# Human cytomegalovirus UL130 (Envelope glycoprotein UL130) [F5HCP3]

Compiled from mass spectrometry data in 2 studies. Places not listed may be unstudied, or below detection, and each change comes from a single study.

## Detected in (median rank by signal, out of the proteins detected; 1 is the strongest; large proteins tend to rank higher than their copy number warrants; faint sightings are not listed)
HFFF-TERT fibroblasts (Homo sapiens with Human betaherpesvirus 5) [rank 3600 of 7800 (1 study)]
fibroblasts (Homo sapiens with Human betaherpesvirus 5) [rank 3900 of 6900 (1 study)]

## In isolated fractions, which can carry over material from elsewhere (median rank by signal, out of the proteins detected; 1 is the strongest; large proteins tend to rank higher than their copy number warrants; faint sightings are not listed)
virions (Human betaherpesvirus 5 with Homo sapiens) [rank 350 of 1800 (1 study)]